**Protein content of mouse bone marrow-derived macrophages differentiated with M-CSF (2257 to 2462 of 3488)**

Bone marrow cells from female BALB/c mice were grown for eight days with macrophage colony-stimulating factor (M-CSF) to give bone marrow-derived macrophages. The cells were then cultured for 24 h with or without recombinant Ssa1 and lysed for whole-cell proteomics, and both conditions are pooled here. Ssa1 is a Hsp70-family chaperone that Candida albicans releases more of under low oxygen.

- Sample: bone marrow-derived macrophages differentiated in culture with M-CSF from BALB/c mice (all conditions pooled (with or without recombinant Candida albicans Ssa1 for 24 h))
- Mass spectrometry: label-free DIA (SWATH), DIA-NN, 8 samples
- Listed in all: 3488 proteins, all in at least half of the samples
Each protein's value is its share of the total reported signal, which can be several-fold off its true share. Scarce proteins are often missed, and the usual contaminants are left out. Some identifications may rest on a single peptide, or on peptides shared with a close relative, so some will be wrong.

| Gene | Protein name | Abundance (ppm) | Found in |
| --- | --- | --- | --- |
| Itgb5 | Integrin beta-5 | 55 | 8/8 |
| Ddx3y | ATP-dependent RNA helicase DDX3Y | 55 | 8/8 |
| Pde12 | 2',5'-phosphodiesterase 12 | 55 | 7/8 |
| Wdr13 | WD repeat-containing protein 13 | 55 | 7/8 |
| Usp8 | Ubiquitin carboxyl-terminal hydrolase 8 | 55 | 8/8 |
| Pdlim4 | PDZ and LIM domain protein 4 | 55 | 8/8 |
| Cad | Multifunctional protein CAD | 54 | 8/8 |
| Trim47 | E3 ubiquitin-protein ligase TRIM47 | 54 | 7/8 |
| Commd6 | COMM domain-containing protein 6 | 54 | 8/8 |
| Vwa8 | von Willebrand factor A domain-containing protein 8 | 54 | 8/8 |
| Rdh14 | Retinol dehydrogenase 14 | 54 | 7/8 |
| Trappc4 | Trafficking protein particle complex subunit 4 | 54 | 7/8 |
| Serf2 | Small EDRK-rich factor 2 | 54 | 8/8 |
| Lsm8 | U6 snRNA-associated Sm-like protein LSm8 | 54 | 8/8 |
| Parvb | Beta-parvin | 54 | 7/8 |
| Ptpn12 | Tyrosine-protein phosphatase non-receptor type 12 | 54 | 8/8 |
| Chmp2b | Charged multivesicular body protein 2b | 54 | 8/8 |
| Eif4h | Eukaryotic translation initiation factor 4H | 54 | 8/8 |
| Dpm3 | Dolichol-phosphate mannosyltransferase subunit 3 | 54 | 8/8 |
| Safb2 | Scaffold attachment factor B2 | 54 | 8/8 |
| Chkb | Choline/ethanolamine kinase | 54 | 7/8 |
| Ptrh2 | Peptidyl-tRNA hydrolase 2, mitochondrial | 54 | 8/8 |
| Wbp11 | WW domain-binding protein 11 | 54 | 8/8 |
| Dglucy | D-glutamate cyclase, mitochondrial | 54 | 8/8 |
| Ppp4r2 | Serine/threonine-protein phosphatase 4 regulatory subunit 2 | 53 | 6/8 |
| Ndufa12 | NADH dehydrogenase [ubiquinone] 1 alpha subcomplex subunit 12 | 53 | 7/8 |
| Naa25 | N-alpha-acetyltransferase 25, NatB auxiliary subunit | 53 | 8/8 |
| Ndufb5 | NADH dehydrogenase [ubiquinone] 1 beta subcomplex subunit 5, mitochondrial | 53 | 7/8 |
| Cryz | Quinone oxidoreductase | 53 | 8/8 |
| Nup98 | Nuclear pore complex protein Nup98-Nup96 | 53 | 8/8 |
| Tbc1d10b | TBC1 domain family member 10B | 53 | 8/8 |
| H2bc3 | Histone H2B type 1-B | 53 | 8/8 |
| Vps35l | VPS35 endosomal protein-sorting factor-like | 53 | 8/8 |
| Pxn | Paxillin | 53 | 8/8 |
| Itprid2 | Protein ITPRID2 | 53 | 8/8 |
| Rbm27 | RNA-binding protein 27 | 53 | 7/8 |
| Cdk5rap3 | CDK5 regulatory subunit-associated protein 3 | 53 | 8/8 |
| Polr2b | DNA-directed RNA polymerase II subunit RPB2 | 53 | 8/8 |
| Cd40 | Tumor necrosis factor receptor superfamily member 5 | 53 | 5/8 |
| Actr10 | Actin-related protein 10 | 52 | 8/8 |
| Npepl1 | Probable aminopeptidase NPEPL1 | 52 | 8/8 |
| Birc6 | Dual E2 ubiquitin-conjugating enzyme/E3 ubiquitin-protein ligase BIRC6 | 52 | 7/8 |
| Arg1 | Arginase-1 | 52 | 6/8 |
| Scyl1 | N-terminal kinase-like protein | 52 | 8/8 |
| Ppfibp2 | Liprin-beta-2 | 52 | 7/8 |
| Abhd14b | Putative protein-lysine deacylase ABHD14B | 52 | 8/8 |
| Ap1s1 | AP-1 complex subunit sigma-1A | 52 | 7/8 |
| Tbc1d17 | TBC1 domain family member 17 | 52 | 6/8 |
| Ubxn6 | UBX domain-containing protein 6 | 52 | 8/8 |
| Prkcb | Protein kinase C beta type | 52 | 8/8 |
| Actl6a | Actin-like protein 6A | 52 | 8/8 |
| Mob4 | MOB-like protein phocein | 52 | 7/8 |
| Rab43 | Ras-related protein Rab-43 | 52 | 8/8 |
| Peak1 | Inactive tyrosine-protein kinase PEAK1 | 52 | 8/8 |
| Slc28a2 | Sodium/nucleoside cotransporter 2 | 52 | 7/8 |
| Nasp | Nuclear autoantigenic sperm protein | 52 | 8/8 |
| Trim21 | E3 ubiquitin-protein ligase TRIM21 | 52 | 7/8 |
| Srp9 | Signal recognition particle 9 kDa protein | 52 | 8/8 |
| Zc3hav1 | Zinc finger CCCH-type antiviral protein 1 | 52 | 8/8 |
| Eno2 | Gamma-enolase | 52 | 8/8 |
| Mbd2 | Methyl-CpG-binding domain protein 2 | 52 | 8/8 |
| Drg2 | Developmentally-regulated GTP-binding protein 2 | 52 | 8/8 |
| Vps53 | Vacuolar protein sorting-associated protein 53 homolog | 52 | 8/8 |
| Mea1 | Male-enhanced antigen 1 | 52 | 7/8 |
| Blnk | B-cell linker protein | 52 | 8/8 |
| Slc35b2 | Adenosine 3'-phospho 5'-phosphosulfate transporter 1 | 51 | 8/8 |
| Naa50 | N-alpha-acetyltransferase 50 | 51 | 7/8 |
| Tm9sf4 | Transmembrane 9 superfamily member 4 | 51 | 8/8 |
| Rap1gds1 | Rap1 GTPase-GDP dissociation stimulator 1 | 51 | 8/8 |
| Atad1 | Outer mitochondrial transmembrane helix translocase | 51 | 8/8 |
| Irag2 | Inositol 1,4,5-triphosphate receptor associated 2 | 51 | 8/8 |
| Cers6 | Ceramide synthase 6 | 51 | 6/8 |
| Cpne2 | Copine-2 | 51 | 8/8 |
| Ipo7 | Importin-7 | 51 | 8/8 |
| Arfgap3 | ADP-ribosylation factor GTPase-activating protein 3 | 51 | 7/8 |
| Dnajc3 | DnaJ homolog subfamily C member 3 | 51 | 8/8 |
| Gphn | Gephyrin | 51 | 8/8 |
| Armc8 | Armadillo repeat-containing protein 8 | 51 | 7/8 |
| Bckdk | Branched-chain alpha-ketoacid dehydrogenase kinase | 51 | 8/8 |
| Rad21 | Double-strand-break repair protein rad21 homolog | 51 | 7/8 |
| H2-T23 | H-2 class I histocompatibility antigen, D-37 alpha chain | 51 | 6/8 |
| Hbs1l | HBS1-like protein | 51 | 7/8 |
| Exoc1 | Exocyst complex component 1 | 51 | 8/8 |
| Gch1 | GTP cyclohydrolase 1 | 51 | 5/8 |
| Pcyt2 | Ethanolamine-phosphate cytidylyltransferase | 51 | 8/8 |
| Ttll12 | Tubulin--tyrosine ligase-like protein 12 | 51 | 8/8 |
| Ostc | Oligosaccharyltransferase complex subunit OSTC | 51 | 6/8 |
| Pgm3 | Phosphoacetylglucosamine mutase | 51 | 7/8 |
| Eif3g | Eukaryotic translation initiation factor 3 subunit G | 51 | 8/8 |
| Smarcb1 | SWI/SNF-related matrix-associated actin-dependent regulator of chromatin subfamily B member 1 | 51 | 7/8 |
| Smu1 | WD40 repeat-containing protein SMU1 | 51 | 8/8 |
| Gtpbp4 | GTP-binding protein 4 | 51 | 8/8 |
| Nudt5 | ADP-sugar pyrophosphatase | 51 | 8/8 |
| Snx4 | Sorting nexin-4 | 51 | 8/8 |
| Thumpd3 | tRNA (guanine(6)-N(2))-methyltransferase THUMP3 | 51 | 8/8 |
| Parp14 | Protein mono-ADP-ribosyltransferase PARP14 | 50 | 7/8 |
| Siae | Sialate O-acetylesterase | 50 | 7/8 |
| Ndufa6 | NADH dehydrogenase [ubiquinone] 1 alpha subcomplex subunit 6 | 50 | 8/8 |
| Bcas2 | Pre-mRNA-splicing factor SPF27 | 50 | 8/8 |
| Golga2 | Golgin subfamily A member 2 | 50 | 8/8 |
| Psmb7 | Proteasome subunit beta type-7 | 50 | 8/8 |
| Ptges2 | Prostaglandin E synthase 2 | 50 | 7/8 |
| Naaa | N-acylethanolamine-hydrolyzing acid amidase | 50 | 7/8 |
| Hmbs | Porphobilinogen deaminase | 50 | 8/8 |
| Q6PIU9 | Uncharacterized protein FLJ45252 homolog | 50 | 8/8 |
| Pdp1 | [Pyruvate dehydrogenase [acetyl-transferring]]-phosphatase 1, mitochondrial | 50 | 7/8 |
| Aldh4a1 | Delta-1-pyrroline-5-carboxylate dehydrogenase, mitochondrial | 50 | 8/8 |
| Mcu | Calcium uniporter protein, mitochondrial | 50 | 8/8 |
| Sf3b6 | Splicing factor 3B subunit 6 | 50 | 7/8 |
| Cops6 | COP9 signalosome complex subunit 6 | 50 | 8/8 |
| Sin3a | Paired amphipathic helix protein Sin3a | 50 | 8/8 |
| Vps51 | Vacuolar protein sorting-associated protein 51 homolog | 50 | 8/8 |
| Hsdl1 | Inactive hydroxysteroid dehydrogenase-like protein 1 | 50 | 8/8 |
| Plod1 | Procollagen-lysine,2-oxoglutarate 5-dioxygenase 1 | 50 | 7/8 |
| Pwp1 | Periodic tryptophan protein 1 homolog | 50 | 7/8 |
| H2-Q10 | H-2 class I histocompatibility antigen, Q10 alpha chain | 50 | 6/8 |
| Ik | Protein Red | 50 | 8/8 |
| Acsf2 | Medium-chain acyl-CoA ligase ACSF2, mitochondrial | 50 | 8/8 |
| Nploc4 | Nuclear protein localization protein 4 homolog | 50 | 7/8 |
| Pafah1b2 | Platelet-activating factor acetylhydrolase IB subunit alpha2 | 50 | 8/8 |
| Cstf2t | Cleavage stimulation factor subunit 2 tau variant | 50 | 8/8 |
| Nek7 | Serine/threonine-protein kinase Nek7 | 50 | 8/8 |
| Vav3 | Guanine nucleotide exchange factor VAV3 | 50 | 7/8 |
| Golga3 | Golgin subfamily A member 3 | 50 | 7/8 |
| Epb41 | Protein 4.1 | 50 | 8/8 |
| Nfyc | Nuclear transcription factor Y subunit gamma | 49 | 8/8 |
| Tlr9 | Toll-like receptor 9 | 49 | 7/8 |
| Crlf2 | Cytokine receptor-like factor 2 | 49 | 6/8 |
| U2af1 | Splicing factor U2AF 35 kDa subunit | 49 | 8/8 |
| Afdn | Afadin | 49 | 8/8 |
| Prpf3 | U4/U6 small nuclear ribonucleoprotein Prp3 | 49 | 8/8 |
| Lnpk | Endoplasmic reticulum junction formation protein lunapark | 49 | 8/8 |
| Jpt2 | Jupiter microtubule associated homolog 2 | 49 | 8/8 |
| Tor4a | Torsin-4A | 49 | 7/8 |
| Ndufs7 | NADH dehydrogenase [ubiquinone] iron-sulfur protein 7, mitochondrial | 49 | 8/8 |
| Dctn3 | Dynactin subunit 3 | 49 | 5/8 |
| Prrc1 | Protein PRRC1 | 49 | 8/8 |
| Dhrsx | Polyprenol dehydrogenase | 49 | 8/8 |
| Akt1 | RAC-alpha serine/threonine-protein kinase | 49 | 6/8 |
| Rab3gap2 | Rab3 GTPase-activating protein non-catalytic subunit | 49 | 8/8 |
| Atp6ap2 | Renin receptor | 49 | 8/8 |
| Gcdh | Glutaryl-CoA dehydrogenase, mitochondrial | 49 | 7/8 |
| Ptpro | Receptor-type tyrosine-protein phosphatase O | 49 | 6/8 |
| Derpc | Decreased expression in renal and prostate cancer protein | 49 | 7/8 |
| Kiaa2013 | Uncharacterized protein KIAA2013 | 49 | 7/8 |
| Srprb | Signal recognition particle receptor subunit beta | 49 | 8/8 |
| Tmem11 | Transmembrane protein 11, mitochondrial | 49 | 8/8 |
| Umps | Uridine 5'-monophosphate synthase | 49 | 8/8 |
| Creb1 | Cyclic AMP-responsive element-binding protein 1 | 49 | 7/8 |
| Rab12 | Ras-related protein Rab-12 | 49 | 7/8 |
| Mtm1 | Myotubularin | 49 | 8/8 |
| Sec62 | Translocation protein SEC62 | 49 | 8/8 |
| Dus3l | tRNA-dihydrouridine(47) synthase [NAD(P)(+)]-like | 49 | 8/8 |
| Abracl | Costars family protein ABRACL | 49 | 6/8 |
| Stxbp1 | Syntaxin-binding protein 1 | 49 | 8/8 |
| Srp68 | Signal recognition particle subunit SRP68 | 49 | 8/8 |
| Gtf2f1 | General transcription factor IIF subunit 1 | 48 | 8/8 |
| Dnah5 | Dynein axonemal heavy chain 5 | 48 | 6/8 |
| Thoc1 | THO complex subunit 1 | 48 | 5/8 |
| Cbx1 | Chromobox protein homolog 1 | 48 | 7/8 |
| Impa2 | Inositol monophosphatase 2 | 48 | 7/8 |
| Dctn5 | Dynactin subunit 5 | 48 | 6/8 |
| Lsm6 | U6 snRNA-associated Sm-like protein LSm6 | 48 | 8/8 |
| Cisd1 | CDGSH iron-sulfur domain-containing protein 1 | 48 | 8/8 |
| Abhd16a | Phosphatidylserine lipase ABHD16A | 48 | 8/8 |
| Fcgr2 | Low affinity immunoglobulin gamma Fc region receptor II | 48 | 6/8 |
| Prcp | Lysosomal Pro-X carboxypeptidase | 48 | 8/8 |
| Nagpa | N-acetylglucosamine-1-phosphodiester alpha-N-acetylglucosaminidase | 48 | 7/8 |
| Syvn1 | E3 ubiquitin-protein ligase synoviolin | 48 | 8/8 |
| Me1 | NADP-dependent malic enzyme | 48 | 8/8 |
| Cog5 | Conserved oligomeric Golgi complex subunit 5 | 48 | 8/8 |
| Slc23a2 | Solute carrier family 23 member 2 | 48 | 7/8 |
| Itga6 | Integrin alpha-6 | 48 | 8/8 |
| Ppm1b | Protein phosphatase 1B | 48 | 8/8 |
| Cfp | Properdin | 48 | 8/8 |
| Pi4ka | Phosphatidylinositol 4-kinase alpha | 48 | 7/8 |
| Tsnax | Translin-associated protein X | 48 | 8/8 |
| Tra2a | Transformer-2 protein homolog alpha | 48 | 8/8 |
| Polr2a | DNA-directed RNA polymerase II subunit RPB1 | 48 | 8/8 |
| Rbm22 | Pre-mRNA-splicing factor RBM22 | 48 | 7/8 |
| Pspc1 | Paraspeckle component 1 | 48 | 7/8 |
| Manba | Beta-mannosidase | 48 | 8/8 |
| Lancl1 | Glutathione S-transferase LANCL1 | 48 | 7/8 |
| Sephs1 | Selenide, water dikinase 1 | 48 | 8/8 |
| Ncoa5 | Nuclear receptor coactivator 5 | 48 | 7/8 |
| Celf1 | CUGBP Elav-like family member 1 | 48 | 7/8 |
| Itsn2 | Intersectin-2 | 47 | 7/8 |
| Stk24 | Serine/threonine-protein kinase 24 | 47 | 8/8 |
| Fnbp1 | Formin-binding protein 1 | 47 | 8/8 |
| Serpinb8 | Serpin B8 | 47 | 7/8 |
| Emc6 | ER membrane protein complex subunit 6 | 47 | 7/8 |
| Adcy7 | Adenylate cyclase type 7 | 47 | 7/8 |
| Smarca4 | SWI/SNF-related matrix-associated actin-dependent regulator of chromatin subfamily A member 4 | 47 | 8/8 |
| Hsdl2 | Hydroxysteroid dehydrogenase-like protein 2 | 47 | 7/8 |
| Fahd2a | Oxaloacetate tautomerase Fahd2a, mitochondrial | 47 | 8/8 |
| Timm10b | Mitochondrial import inner membrane translocase subunit Tim10 B | 47 | 8/8 |
| Mrtfb | Myocardin-related transcription factor B | 47 | 7/8 |
| Hmgb3 | High mobility group protein B3 | 47 | 8/8 |
| Specc1 | Cytospin-B | 47 | 7/8 |
| Rap2c | Ras-related protein Rap-2c | 47 | 5/8 |
| Prrc2c | Protein PRRC2C | 47 | 8/8 |
| Ide | Insulin-degrading enzyme | 47 | 8/8 |
| Dnmt3a | DNA (cytosine-5)-methyltransferase 3A | 47 | 8/8 |
| Tbc1d13 | TBC1 domain family member 13 | 47 | 8/8 |
| Coq7 | NADPH-dependent 3-demethoxyubiquinone 3-hydroxylase, mitochondrial | 47 | 8/8 |
| Ampd3 | AMP deaminase 3 | 47 | 8/8 |